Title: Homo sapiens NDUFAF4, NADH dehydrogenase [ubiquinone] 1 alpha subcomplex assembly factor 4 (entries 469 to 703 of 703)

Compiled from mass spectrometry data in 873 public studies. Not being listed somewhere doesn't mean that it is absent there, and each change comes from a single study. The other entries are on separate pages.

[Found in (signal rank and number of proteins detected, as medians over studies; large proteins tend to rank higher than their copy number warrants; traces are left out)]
- endothelial cells | no. 3000 of 4300 (1 study)
- HFF-1 cells (Homo sapiens with Human betaherpesvirus 5) | no. 3300 of 5100 (1 study)
- enteroids | no. 3700 of 6300 (1 study)
- hepatic stellate cells | no. 3700 of 6400 (1 study)
- tumor pericytes | no. 3500 of 5600 (1 study)
- HBEC3-KT cells | no. 3100 of 4600 (1 study)
- AML blasts | no. 3500 of 5800 (2 studies, 3200 to 3800)
- intestinal organoid monolayers (Homo sapiens with microbial community) | no. 3700 of 6300 (1 study)
- HFFF-TERT fibroblasts | no. 3900 of 6900 (2 studies, 2800 to 5000)
- fibroblasts (Homo sapiens with Human betaherpesvirus 5) | no. 3900 of 6900 (1 study)
- HFFF-TERT fibroblasts (Homo sapiens with Vaccinia virus) | no. 3900 of 6900 (2 studies, 3000 to 4800)
- KM12L4a cells | no. 3500 of 5600 (1 study)
- skin organoid epidermis | no. 4000 of 7100 (1 study)
- COR-L24 cells | no. 4400 of 8500 (1 study)
- A-498 cells | no. 4100 of 7400 (1 study)
- dermal fibroblasts | no. 3600 of 5700 (5 studies, 1500 to 4200)
- dentate gyrus | no. 3400 of 4900 (1 study)
- HFFF2 cells (Homo sapiens with Human betaherpesvirus 5) | no. 4000 of 6800 (1 study)
- KBM-7 cells | no. 4200 of 7500 (1 study)
- bronchial epithelial cells (Homo sapiens with Severe acute respiratory syndrome coronavirus 2) | no. 3500 of 5400 (1 study)
- gingival fibroblasts (Homo sapiens with Human alphaherpesvirus 1) | no. 3500 of 5200 (1 study)
- bone marrow mesenchymal stem cells | no. 3600 of 5500 (2 studies, 2700 to 4500)
- hTERT RPE-1 cells | no. 4300 of 7800 (2 studies, 2700 to 5900)
- pluripotent stem cells | no. 3700 of 5600 (1 study)
- tumor | no. 3900 of 6200 (1 study)
- luminal progenitor cells | no. 3800 of 5800 (1 study)
- lung | no. 4900 of 9800 (2 studies, 4200 to 5600)
- breast | no. 4000 of 6600 (2 studies, 4000 to 4100)
- HaCaT cells (Homo sapiens with Human alphaherpesvirus 1) | no. 3800 of 5800 (1 study)
- LGG275 astrocytoma cells | no. 3700 of 5300 (1 study)
- hESC-derived organoids | no. 4300 of 7200 (1 study)
- prostate cancer organoids | no. 4300 of 7100 (1 study)
- PNT1A cells | no. 3700 of 5300 (1 study)
- NCI-H1568 cells | no. 4300 of 7200 (1 study)
- vertebra bone marrow | no. 3800 of 5400 (1 study)
- pancreatic neuroendocrine neoplasm | no. 4300 of 7000 (1 study)
- VL-17A cells | no. 4100 of 6100 (1 study)
- lentoid bodies | no. 4900 of 8700 (1 study)
- mammary xenograft tumor (Homo sapiens with Mus musculus) | no. 4700 of 8100 (1 study)
- liver spheroids | no. 4000 of 5900 (1 study)
- exocrine pancreas parenchyma | no. 4000 of 5900 (1 study)
- HPAC cells | no. 4100 of 6100 (1 study)
- GSC456 glioblastoma stem cells | no. 4500 of 7000 (1 study)
- osteosarcoma cells | no. 4500 of 7100 (1 study)
- A673 cells | no. 4400 of 6300 (1 study)
- HFFF2 cells | no. 4500 of 6700 (1 study)
- CD34+ hematopoietic stem/progenitor cells | no. 4600 of 7000 (1 study)
- peripheral blood mononuclear cells | no. 4400 of 6300 (3 studies, 3700 to 4600)
- giant cell tumor of bone cells | no. 4700 of 7000 (1 study)
- fibroblasts (Homo sapiens with human cytomegalovirus) | no. 4600 of 6600 (1 study)
- metastatic pancreatic ductal adenocarcinoma tumor | no. 4800 of 7000 (1 study)
- osteoblasts | no. 4900 of 7100 (1 study)
- urothelial cells (Homo sapiens with BK polyomavirus) | no. 5100 of 7500 (1 study)
- renal proximal tubular epithelial cells (Homo sapiens with BK polyomavirus) | no. 5100 of 7500 (1 study)
- LM2 cells | no. 5100 of 7400 (1 study)
- urothelial cells | no. 5200 of 7500 (1 study)

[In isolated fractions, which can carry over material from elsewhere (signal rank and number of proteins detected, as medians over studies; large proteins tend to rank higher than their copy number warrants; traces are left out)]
- K562 cells, mitochondria | no. 140 of 3100 (1 study)
- HEK293 cells, mitochondria | no. 340 of 3400 (5 studies, 310 to 600)
- HEK293T cells, mitochondria | no. 370 of 2800 (3 studies, 340 to 420)
- K562 cells, mitochondria insoluble fraction | no. 480 of 2700 (1 study)
- HAP1 cells, mitochondria | no. 490 of 2700 (1 study)
- MOLM-13 cells, mitochondria | no. 440 of 2100 (1 study)
- SK-N-AS cells, plasma membrane | no. 730 of 4400 (1 study)
- SK-N-BE(2)-C cells, plasma membrane | no. 790 of 4900 (1 study)
- lung adenocarcinoma cell lines, membranes | no. 550 of 2200 (1 study)
- induced pluripotent stem cells, mitochondria-enriched membranes | no. 690 of 3300 (1 study)
- U2OS cells, mitochondrial membranes | no. 720 of 3600 (1 study)
- SHEP21N cells, membranes | no. 730 of 3200 (1 study)
- hippocampus, lysis buffer extract | no. 880 of 4300 (1 study)
- NCCIT cells, membranes | no. 840 of 3400 (1 study)
- P493-6 cells, membranes | no. 770 of 2700 (1 study)
- HEK293F cells, microsomes | no. 910 of 3500 (1 study)
- Kelly cells, plasma membrane | no. 910 of 3400 (1 study)
- glioblastoma cells, mitochondria-associated membranes | no. 1500 of 7500 (1 study)
- retinal pigment epithelium, mitochondria-enriched fraction | no. 1100 of 4100 (1 study)
- neuroblastoma xenograft, plasma membrane | no. 1200 of 4500 (1 study)
- PC-3 cells, membranes | no. 1200 of 4600 (1 study)
- retina, RIPA buffer extract | no. 1300 of 4600 (1 study)
- HCT116 cells, nucleus | no. 1400 of 4700 (1 study)
- IMR-90 cells, soluble fraction | no. 1800 of 7100 (1 study)
- metastatic melanoma tissue, extracellular vesicles | no. 1700 of 6000 (1 study)
- IMR-90 cells, insoluble fraction | no. 2100 of 7300 (1 study)

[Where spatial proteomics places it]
- mitochondrion | U2OS cells, NCI-H1568 cells, NCI-H1975 cells, NCI-H2009 cells, NCI-H727 cells, Flp-In 293 cells, MRC-5 cells, fibroblasts, HFFF2 cells, liver, HEK293 cells, SGBS adipocytes, THP-1 cells, iNeurons, iPSC-CMs, A549 cells

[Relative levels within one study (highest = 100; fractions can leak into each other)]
- autonomic ganglia cancer cell lines 100, haematopoietic and lymphoid cancer cell lines 75, skin cancer cell lines 75, endometrium cancer cell lines 72, down to biliary tract cancer cell lines 38
- SK-BR-3 cells 100, LCC2 cells 94, BT-549 cells 93, HCC1937 cells 77, down to HCC70 cells 48
- HL-60 cells 100, Mono-Mac-6 cells 52, HEL92.1.7 cells 51, MM6 cells 48, down to UT-7 cells 16
- Kasumi-10 cells 100, ALL-PO cells 95, DND-41 cells 83, HAL-01 cells 81, down to MHH-CALL-3 cells 43
- TT cells 100, SU.86.86 cells 34, KYSE-270 cells 32, COR-L24 cells 28
- HEK293T cells 100, SK-N-AS cells 90, Jurkat cells 52, CAL-33 cells 44
- HEK293T cells 100, HCT116 cells 53, U2OS cells 43, RPE1 cells 40
- Hep3B cells 100, HLE cells 78, HuH-1 cells 76, PLC/PRF/5 cells 75, down to SNU-182 cells 44
- K562 cells 100, Jurkat cells 80, SK-MEL-2 cells 77, LPS141 cells 68, down to MCF7 cells 26
- MIA PaCa-2 cells 100, AsPC-1 cells 64, PANC-1 cells 57, SW1990 cells 56, down to HPAC cells 29
- Hep3B cells 100, HLE cells 78, HuH-1 cells 76, PLC/PRF/5 cells 75, down to PH5CM-LTb1 cells 36
- GIN31 cells 100, astrocytes 57, GIN8 cells 53, GIN28 cells 47
- SK-OV-3 cells 100, JHOC-5 cells 100, A2780 cells 91, IGROV1 cells 83, down to KURAMOCHI cells 37
- K562 cells 100, NOMO-1 cells 75, MOLM-16 cells 37
- fractions of HEK293T cells: whole 100, SEC61b-positive ER membrane vesicles 56, microsomes 54
- fractions of MDA-MB-231 cells: motile vesicles 100, blebbisomes 90, large extracellular vesicles 13

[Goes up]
- NS1 G184R vs NS1 G184 virus (dsRNA-binding mutant, F103/M106 background) — human A549 cells — 1.6x (n=6)
- osteogenic induction for 14 days vs growth medium (day 0), control shRNA cells — human ASC/TERT1 adipose-derived mesenchymal stem cells carrying a control shRNA vector — 1.7x (n=3)
- HIV-1 and SARS-CoV-2 co-infection vs mock — primary human brain astrocytes cultured from healthy cortical tissue — 1.4x (n=3)
- EBV infection (2 days) vs uninfected — primary B cells isolated from human peripheral blood and cultured — 2x (n=3)
- EBV infection (4 days) vs uninfected — primary B cells isolated from human peripheral blood and cultured — 2.8x (n=3)
- EBV infection (7 days) vs uninfected — primary B cells isolated from human peripheral blood and cultured — 2.7x (n=3)
- EBV infection (14 days) vs uninfected — primary B cells isolated from human peripheral blood and cultured — 2.9x (n=3)
- EBV infection (28 days) vs uninfected — primary B cells isolated from human peripheral blood and cultured — 2x (n=3)
- primary colorectal cancer tumour vs normal colon tissue — formalin-fixed paraffin-embedded tissue from colorectal cancer patients — 1.8x (n=16)
- cortical organoids (IDMA medium) vs undifferentiated iPSCs — 10-week cortical organoids differentiated from human induced pluripotent stem cells vs human induced pluripotent stem cells (UCLiOO017-A-1 line) — 2.1x (n=3)
- cortical organoids (BrainPhys medium) vs undifferentiated iPSCs — 10-week cortical organoids differentiated from human induced pluripotent stem cells vs human induced pluripotent stem cells (UCLiOO017-A-1 line) — 2.4x (n=3)
- rosiglitazone vs solvent control — adipocytes differentiated in culture from stromal vascular fraction cells of human subcutaneous adipose tissue — 4.1x (n=7)
- hypoxia (1% O2, 1 week) vs normoxia (21% O2) — human HEK293 wild-type cells — 1.7x (n=3)
- MG132 vs DMSO in complete medium — human HEK293T cells — 2.1x (n=4)
- MG132 vs DMSO in cysteine-free medium — human HEK293T cells — 2.7x (n=4)
- high-dose deoxynivalenol vs DMSO vehicle — differentiated human HepaRG hepatocyte-like cells — 1.6x (n=4)
- serum-free substitute vs fetal bovine serum at seeding, 1 week culture — 3D spheroids of primary human hepatocytes — 1.7x (n=4)
- HCMV infection (72 h) vs mock, in wild-type cells — human HFF-1 foreskin fibroblasts — 2.5x (n=4)
- HCMV infection (72 h) vs mock, in ZAP knockout cells — human HFF-1 foreskin fibroblasts — 1.6x (n=4)
- Torin2 (24 h) vs DMSO — human HMC3 microglial cells — 1.9x (n=3)
- Inflachromene (5 days) vs untreated — proliferative early-passage human IMR90 lung fibroblasts — 2x (n=3)
- day 4 vs day 0 of neuronal differentiation — H9 human embryonic stem cells differentiating into induced neurons by NGN2 induction — 1.4x (n=2)
- day 6 vs day 0 of neuronal differentiation — H9 human embryonic stem cells differentiating into induced neurons by NGN2 induction — 1.5x (n=2)
- day 8 vs day 0 of neuronal differentiation — H9 human embryonic stem cells differentiating into induced neurons by NGN2 induction — 1.6x (n=2)
- day 10 vs day 0 of neuronal differentiation — H9 human embryonic stem cells differentiating into induced neurons by NGN2 induction — 1.8x (n=2)
- day 12 vs day 0 of neuronal differentiation — H9 human embryonic stem cells differentiating into induced neurons by NGN2 induction — 1.6x (n=2)
- 9 days of differentiation vs undifferentiated iPSCs — human iPSC-derived NGN2-induced glial-free excitatory neurons (igNeurons) differentiated from iPSCs — 1.7x (n=3)
- day 40 neurons vs undifferentiated iPSCs — human iPSC-derived NGN2-induced glial-free excitatory neurons (igNeurons) differentiated from iPSCs — 1.6x (n=3)
- day 7 of neuronal induction vs undifferentiated iPSCs — human iPSC-derived cells carrying doxycycline-inducible NGN2, cultured feeder-free — 1.8x (n=3)
- day 14 of neuronal induction vs undifferentiated iPSCs — human iPSC-derived cells carrying doxycycline-inducible NGN2, cultured feeder-free — 1.8x (n=3)
- day 60 vs day 5 of maturation, wild type — human iPSC-derived cardiomyocytes — 3.2x (n=3)
- day 60 vs day 5 of maturation, cTnC D65A mutant — human iPSC-derived cardiomyocytes — 3.4x (n=3)
- day 7 of neuronal differentiation vs undifferentiated iPSCs — human KOLF2.1J iPSCs differentiated into neurons in culture — 2.1x (n=5)
- day 10 of neuronal differentiation vs undifferentiated iPSCs — human KOLF2.1J iPSCs differentiated into neurons in culture — 2.4x (n=5)
- day 14 of neuronal differentiation vs undifferentiated iPSCs — human KOLF2.1J iPSCs differentiated into neurons in culture — 2.6x (n=5)
- day 21 of neuronal differentiation vs undifferentiated iPSCs — human KOLF2.1J iPSCs differentiated into neurons in culture — 2.5x (n=5)
- day 3 vs day 0 of doxycycline-induced NGN3 differentiation — human NGN3-inducible iPSC-derived neurons (NGN3m line) differentiated in culture — 2x (n=3)
- day 5 vs day 0 of doxycycline-induced NGN3 differentiation — human NGN3-inducible iPSC-derived neurons (NGN3m line) differentiated in culture — 3x (n=3)
- day 17 of differentiation vs day 0 iPSCs — human Ff-I01 iPSCs differentiated into hepatocyte-like cells in 2D culture — 1.7x (n=2)
- imatinib-resistant ImR vs parental K562, both drug-free — human K562 chronic myeloid leukemia cells and their imatinib-resistant derivative ImR — 3.5x (n=4)
- chromophobe renal cell carcinoma tumour vs adjacent healthy kidney tissue — adjacent non-tumour kidney tissue from patients with chromophobe renal cell carcinoma — 3.6x (n=10)
- hepatocellular carcinoma tumor vs adjacent non-tumor tissue — liver tissue from patients with hepatocellular carcinoma — 2.5x (n=124)
- hepatocellular carcinoma tumor vs matched adjacent non-tumor tissue — liver tissue of hepatocellular carcinoma patients — 2.5x (n=8)
- hepatocellular carcinoma tumor vs adjacent non-tumorous liver — immune cell-depleted cell pellets (tumor, hepatocyte and stromal cells) from liver tissue of patients with hepatocellular carcinoma — 1.8x (n=29)
- tamoxifen-resistant (TAMR) vs parental, both serum-starved and unstimulated — human MCF7 breast cancer cells — 1.6x (n=3)
- E14 (1 µM, 18 h) vs DMSO — human MM.1S multiple myeloma cells — 1.7x (n=4)
- ONECUT2 induction with doxycycline vs uninduced — human NCI-H510 small cell lung cancer cells with doxycycline-inducible ONECUT2 — 2.2x (n=4)
- day 120 vs day 40 in hSYN1::dTomato+ neurons — hSYN1::dTomato-positive cells FACS-sorted from telencephalic organoids grown from human H9 dual reporter stem cells — 1.3x (n=3)
- PRLX-93936 (500 nM, 10 h) vs DMSO — human PANC-1 pancreatic cancer cells — 1.5x (n=3)
- day 59 duct-like organoids vs day 13 pancreatic progenitors — pancreatic cells differentiated in vitro from human embryonic stem cell line HUES8 — 1.6x (n=3)
- rosiglitazone vs DMSO (8 days) — in vitro differentiated human SGBS adipocytes — 1.9x (n=3)
- 10 µM TBBPS vs DMSO (8 days) — in vitro differentiated human SGBS adipocytes — 1.8x (n=4)
- 10 µM TCBPA vs DMSO (8 days) — in vitro differentiated human SGBS adipocytes — 1.9x (n=4)
- 10 µM TCBPS vs DMSO (8 days) — in vitro differentiated human SGBS adipocytes — 1.9x (n=4)
- differentiation for 10 days vs undifferentiated, wild type — human SH-SY5Y neuroblastoma cells — 2.9x (n=3)
- SW620 vs SW480 cells — human SW620 colorectal adenocarcinoma cells vs human SW480 colorectal adenocarcinoma cells — 1.3x (n=3)
- DON vs untreated — human U937 promonocytic cells — 1.3x (n=3)
- DON plus prostratin vs untreated — human U937 promonocytic cells — 1.4x (n=3)

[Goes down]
- doxycycline-induced EWSR1-FLI1 knockdown vs untreated — human A673 Ewing sarcoma cells with doxycycline-inducible EWSR1-FLI1 shRNA — 1.6x (n=3)
- BT-549 triple-negative breast cancer cells vs non-tumorigenic MCF-10A cells — human BT-549 breast cancer cells vs human MCF-10A breast epithelial cells — 2x (n=9)
- SARS-CoV-2 infection (24 h) vs mock — human Calu-3 cells — 1.4x (n=3)
- hESC-macrophage engraftment vs no macrophages, day 3 — engineered cardiac microtissues from human embryonic stem cell-derived cardiomyocytes and fibroblasts — 1.9x (n=7)
- development group (neonates and infants) vs children and adults — brain microvessels isolated from post-mortem human cortex — 2.5x (n=10)
- day 120 vs day 0 of differentiation — human cerebral organoids derived from stem cells — 1.4x (n=4)
- GC7 vs untreated — human DU145 prostate cancer cells — 1.7x (n=3)
- orthochromatic stage vs polychromatophilic stage — FACS-sorted erythroid cells from in vitro differentiation of human CD34+ hematopoietic stem and progenitor cells — 2x (n=4)
- MRPS27 knockout vs wild type — human HEK293 cells — 2.3x (n=4)
- MRPS31 knockout vs wild type — human HEK293 cells — 1.7x (n=4)
- GTPBP8 knockout vs wild type — mitochondria isolated from human HEK293 cells — 1.9x (n=3)
- COX6B1 knockout vs wild type — human HEK293 cells — 2.1x (n=3)
- NDUFAF4 knockout vs wild type — human HEK293T cells — quantified only in wild type (n=3)
- NDUFS2 knockout vs wild type — human HEK293T cells — 1.8x (n=3)
- LYSET knockout vs wild type — lysosomes purified from human HEK293T cells — 3.7x (n=3)
- HNF4A DNA-binding domain deletion vs wild type, at day 9 — hepatic progenitor cells (day 9 of differentiation) derived from human embryonic stem cells — 1.9x (n=4)
- HNF4A DNA-binding domain deletion vs wild type, at day 16 — immature hepatocytes (day 16 of differentiation) derived from human embryonic stem cells — 1.8x (n=4)
- elesclomol with CuCl2 vs vehicle (DMSO) — human HT-1080 fibrosarcoma cells — 1.4x (n=3)
- hydrogen peroxide (2 h, lysed 24 h later) vs untreated — proliferative early-passage human IMR90 lung fibroblasts — 2.6x (n=3)
- passage 0 vs day 17 of differentiation — human induced pluripotent stem cells differentiated into keratinocytes in culture — 1.5x (n=5)
- day 9 of differentiation vs day 0 iPSCs — human Ff-I01 iPSCs differentiated into hepatocyte-like cells in 2D culture — 1.4x (n=3)
- chronic BRAF-inhibitor resistant vs parental, both DMSO-treated — human K029A melanoma cells — 1.5x (n=3)
- ATP6V1E1 knockdown vs non-targeting control — lysosomes isolated by Lyso-IP from human K562 CRISPRi cells (total lysosomal extract) — 1.5x (n=3)
- lymphocyte-rich hepatocellular carcinoma vs adjacent normal tissue — formalin-fixed paraffin-embedded liver tissue from patients with hepatocellular carcinoma — 4.7x (n=13)
- CL1-5 cell line vs CL1-0 cell line — membrane proteins from human lung adenocarcinoma cell lines — 1.5x (n=3)
- MDA-MB-231 triple-negative breast cancer cells vs non-tumorigenic MCF-10A cells — human MDA-MB-231 breast cancer cells vs human MCF-10A breast epithelial cells — 3.6x (n=9)
- day 10 vs day 1 of differentiation, without IGF1 — primary human myotubes differentiated in culture from skeletal muscle myoblasts in serum-free medium — 2.2x (n=4)
- 5 uM brequinar (7 days) vs DMSO — human PaTu-8902 pancreatic cancer cells — 1.7x (n=3)
- STAU1 knockdown vs control — human RD embryonal rhabdomyosarcoma cells — 1.8x (n=3)
- day 3 vs day 0 of neuronal induction, 2D culture — human ReNcell neural stem cells differentiated into neurons — 1.3x (n=2)
- day 8 vs day 0 of neuronal induction, 2D culture — human ReNcell neural stem cells differentiated into neurons — 1.7x (n=2)
- day 18 vs day 0 of neuronal induction, 2D culture — human ReNcell neural stem cells differentiated into neurons — 1.4x (n=2)
- day 18 vs day 0 of neuronal induction, 3D culture — human ReNcell neural stem cells differentiated into neurons — 1.3x (n=2)
- 48 h after enzymatic dissociation vs undissociated monolayer — human induced pluripotent stem cell-derived retinal pigment epithelium monolayers — 1.4x (n=3)
- palbociclib alone (enlarged) vs palbociclib plus Torin1 for 6 days — human RPE1 cells arrested in G1 with palbociclib — 1.6x (n=3)
- 50 nM IMP1088 for 18 h vs DMSO — membrane protein fraction (Triton X-114 detergent phase) of human SHEP21N neuroblastoma cells — 2.2x (n=3)
- early-onset Alzheimer's disease vs age-matched cognitively unimpaired younger controls — post-mortem middle temporal lobe grey matter from human donors — 1.5x (n=11)
- 2% DMSO vs N2B27 medium without DMSO — human naive pluripotent stem cells differentiated in 2D culture toward trophectoderm — 1.7x

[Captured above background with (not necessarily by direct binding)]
- FLAG-SPSB1 pull-down vs empty vector pull-down — anti-FLAG pull-downs from human 293FT cells — quantified only in SPSB1 bait (n=4)
- TMEM126A-Flag pull-down vs wild-type control, digitonin — anti-FLAG pull-downs from human cultured cells — 17x (n=3)
- NDUFA9 pull-down vs mitochondrial-targeted control, empty vector, DMSO — streptavidin pull-downs of mitochondrial fractions from human cultured cells expressing TurboID (BF) fusions — 4.1x (n=3)
- HA lysosome IP vs FLAG control IP, both mepazine-treated — lysosome immunoprecipitates (LysoIP, HA-tagged) from patient-derived glioblastoma stem-like cells vs FLAG-tag control immunoprecipitates from patient-derived glioblastoma stem-like cells — 2.2x (n=4)
- TOM20-miniTurbo BioID vs CPT1A-miniTurbo BioID control — streptavidin pull-downs of biotinylated proteins from human HCT116 cells expressing endogenous miniTurbo fusions — 130x (n=2)
- wild-type iRhom2-3xHA pull-down vs GFP control — anti-HA immunoprecipitates from human HEK293 cells stably expressing GFP or HA-tagged mouse iRhom2 — quantified only in wild-type iRhom2 (n=3)
- FLAG-SFXN4 pull-down vs control pull-down — anti-FLAG pull-downs from human HEK293 cells — 29x (n=3)
- COX4-FLAG pull-down vs untagged control — anti-FLAG pull-downs from human HEK293 cells — 8.4x (n=3)
- 10 µM P4:30 probe vs DMSO without probe — streptavidin pull-downs of probe-labeled proteins from HEK293 cell lysate — 3.2x (n=4, technical repeats)
- 3xFLAG-UBE2H WT pull-down vs mock — anti-FLAG pull-downs from human HEK293 cells — quantified only in UBE2H WT (n=3)
- wild-type GATAD1 pull-down vs non-induced control — anti-FLAG pull-downs from human Flp-In T-REx HEK-293 cells expressing BirA-FLAG-GATAD1 — 3.6x (n=3)
- GATAD1 S102P pull-down vs non-induced control — anti-FLAG pull-downs from human Flp-In T-REx HEK-293 cells expressing BirA-FLAG-GATAD1 — 2.3x (n=3)
- GATAD1 S102D pull-down vs non-induced control — anti-FLAG pull-downs from human Flp-In T-REx HEK-293 cells expressing BirA-FLAG-GATAD1 — 3.9x (n=3)
- GATAD1 S102A pull-down vs non-induced control — anti-FLAG pull-downs from human Flp-In T-REx HEK-293 cells expressing BirA-FLAG-GATAD1 — 2.7x (n=3)
- anti-SSBP1 antibody vs control IgG — antibody-guided proximity-labeling pull-downs from human HEK293T cells — quantified only in SSBP1 antibody (n=3)
- anti-TOMM20 antibody vs control IgG — antibody-guided proximity-labeling pull-downs from human HEK293T cells — 5.4x (n=3)
- TRMT112-BirA* pull-down vs BirA* alone — BioID streptavidin pull-downs from human HEK293T cells — quantified only in TRMT112 WT (n=5)
- Af1521 beads vs empty beads, with macrodomain 1 mutant PARP14 expressed — Af1521 macrodomain pull-downs from human HEK293T cells expressing YFP-PARP14 vs empty control-bead pull-downs from human HEK293T cells expressing YFP-PARP14 — 2.5x (n=5, technical repeats)
- Flag-p62 pull-down vs empty vector pull-down — anti-Flag pull-downs from human HEK293T cells — quantified only in Flag-p62 (n=3)
- AFG3L2-His pull-down vs cells without His-tagged bait — anti-His pull-downs from human HEK293T Flp-In T-REx cells after DSP cross-linking and digitonin lysis — 6.6x (n=4)
- AFG3L2 E408Q-His pull-down vs cells without His-tagged bait — anti-His pull-downs from human HEK293T Flp-In T-REx cells after DSP cross-linking and digitonin lysis — 5.2x (n=4)
- His-VHHp62 pull-down vs beads without VHHp62 — anti-His magnetic bead pull-downs from lysates of human Huh7 cells — quantified only in WT VHHp62 (n=3)
- HA-PEAK3 pull-down vs empty vector pull-down, no EGF — anti-HA pull-downs from human MCF-10A cells — quantified only in PEAK3 no EGF (n=3)
- HA-NPHP4 S862N pull-down vs HA-GFP alone — anti-HA pull-downs from human SK-N-BE2 neuroblastoma cells expressing HA-tagged proteins — quantified only in NPHP4 S862N (n=4)

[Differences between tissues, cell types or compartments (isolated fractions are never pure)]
- primary adipocytes vs stromal vascular fraction — Homo sapiens — 1.6x higher (n=7)
- density fraction 7 (mitochondria-enriched EVs) vs fraction 4 (endo-lysosomal-enriched EVs) — extracellular vesicles isolated by density gradient from postmortem brain tissue of individuals with Alzheimer's disease — 11x higher (n=8)
- membrane/organelle fraction vs cytosol, resting cells — Homo sapiens CD4+ T cells — 4.6x higher (n=3)
- HCT116 vs HCT15 cells, both with BSA vehicle — Homo sapiens — 1.5x lower (n=6)
- microsomes vs cell lysate — human HEK293T cells expressing cleavable epitope-tagged SEC61b — 2x lower (n=3)
- hiPS cells vs HEK293 cells, both carrying inducible KRAB-dCas9 — Homo sapiens — 3.7x lower (n=3)
- KURAMOCHI vs NIHOVCAR3 cells — Homo sapiens — 1.9x lower (n=6)
- KURAMOCHI vs CAOV3 cells — Homo sapiens — 1.7x lower (n=6)
- hSYN1::dTomato+ neurons vs SOX2::EGFP+ progenitors at day 60 — Homo sapiens — 1.7x higher (n=3)
- hSYN1::dTomato+ neurons vs SOX2::EGFP+ progenitors at day 90 — Homo sapiens — 1.7x higher (n=3)
- hSYN1::dTomato+ neurons vs SOX2::EGFP+ progenitors at day 120 — Homo sapiens — 1.9x higher (n=3)
- PC3 vs 22RV1 cells, both vehicle controls in full medium — Homo sapiens — 1.6x lower (n=2)
- RKO cells vs iPSCs — Homo sapiens — 1.3x higher (n=3)
- fibroblast-like synoviocytes vs mesenchymal stromal cells — Homo sapiens — 2.3x lower (n=5)
- type 2 vs type 1 fibres, before training — Homo sapiens — 1.8x higher (n=4)

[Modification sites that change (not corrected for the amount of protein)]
- S35 phosphorylation (Q9P032): cisplatin for 24 h vs untreated, V5-CT45 cells — human OVCAR5 ovarian cancer cells — quantified only in CT45 untreated (n=4)